# LOC106564860 (Heterogeneous nuclear ribonucleoprotein Q isoform X1), Salmo salar

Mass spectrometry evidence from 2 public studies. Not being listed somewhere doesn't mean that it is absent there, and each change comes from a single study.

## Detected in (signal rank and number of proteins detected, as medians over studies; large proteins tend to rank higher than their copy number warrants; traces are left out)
pituitary gland: rank 920 of 9400 (1 study)
skin mucus: rank 450 of 860 (1 study)
telencephalon: rank 1700 of 9700 (1 study)
optic tectum: rank 2000 of 9400 (1 study)
cerebellum: rank 2100 of 9300 (1 study)
medulla oblongata: rank 2400 of 9100 (1 study)